trip12, E3 ubiquitin-protein ligase TRIP12, Danio rerio

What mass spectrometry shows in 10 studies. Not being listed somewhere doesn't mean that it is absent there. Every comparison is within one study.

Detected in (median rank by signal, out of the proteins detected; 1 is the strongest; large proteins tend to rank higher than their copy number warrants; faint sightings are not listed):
PAC2 cells	rank 500 of 6400 (1 study)
retina	rank 270 of 1300 (1 study)
sperm	rank 770 of 4700 (1 study)
gastrointestinal tract	rank 950 of 1700 (1 study)
ventricle	rank 2100 of 5000 (1 study)
embryo	rank 2300 of 5700 (2 studies)
larva	rank 2400 of 6000 (1 study)
atrium	rank 2500 of 5300 (1 study)
liver	rank 2500 of 5200 (1 study)
larval trunk	rank 3700 of 5700 (1 study)